== Gossypium hirsutum LOC107904720 Xylose isomerase ==

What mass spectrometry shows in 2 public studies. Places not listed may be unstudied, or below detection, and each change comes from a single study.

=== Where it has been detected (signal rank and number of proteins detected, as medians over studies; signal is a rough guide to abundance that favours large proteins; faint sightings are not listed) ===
  mature pollen: no. 120 of 4400 (1 study)
  anther: no. 190 of 3100 (1 study)
  pollen, binucleate microspore stage: no. 280 of 4500 (1 study)
  pollen, uninucleate microspore stage: no. 290 of 4400 (1 study)
  pollen: no. 210 of 810 (1 study)
  pollen, tetrad stage: no. 680 of 4400 (1 study)
  leaf: no. 610 of 3000 (1 study)